DHCA – carbonyl reductase (NADPH), Salmo salar

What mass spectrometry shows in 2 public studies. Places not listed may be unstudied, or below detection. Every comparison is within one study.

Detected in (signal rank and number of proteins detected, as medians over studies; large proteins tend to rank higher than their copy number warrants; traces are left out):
- skin mucus; no. 180 of 860 (1 study)
- pituitary gland; no. 1400 of 9400 (1 study)
- medulla oblongata; no. 1500 of 9100 (1 study)
- telencephalon; no. 1700 of 9700 (1 study)
- cerebellum; no. 2100 of 9300 (1 study)
- optic tectum; no. 2300 of 9400 (1 study)